Title: ADP dependent glucokinase (ADPGK) in Chlorocebus sabaeus [A0A0D9RN68]

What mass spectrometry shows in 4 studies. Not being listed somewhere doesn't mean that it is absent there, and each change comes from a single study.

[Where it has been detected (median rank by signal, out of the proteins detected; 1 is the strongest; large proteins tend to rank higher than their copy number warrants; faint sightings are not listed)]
* Vero E6 cells (Chlorocebus sabaeus with Severe acute respiratory syndrome coronavirus 2)	no. 2300 of 4400 (3 studies, 1500 to 4200)
* COS-7 cells	no. 3400 of 7900 (1 study)
* Vero E6 cells	no. 4200 of 6100 (1 study)